**metW Methionine biosynthesis protein in Pseudomonas putida**

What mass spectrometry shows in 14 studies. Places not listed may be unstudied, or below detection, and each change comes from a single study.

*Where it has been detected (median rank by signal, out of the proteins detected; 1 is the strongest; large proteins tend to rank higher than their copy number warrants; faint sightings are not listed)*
- cultured cells — #1100 of 2000 (14 studies, middle half 1000 to 1200)

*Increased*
- Pseudomonas putida KT2440 CRISPRi strains engineered for isoprenol production | CRISPRi PP_0368+PP_0751+PP_0812 vs control strain | 1.8x (n=3)
- Pseudomonas putida KT2440 CRISPRi strains engineered for isoprenol production | CRISPRi PP_0751+PP_4191 vs control strain | 2.2x (n=3)

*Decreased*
- Pseudomonas putida KT2440 engineered strain 2595 | 48 h vs 8 h in deepwell plates | 1.9x (n=3)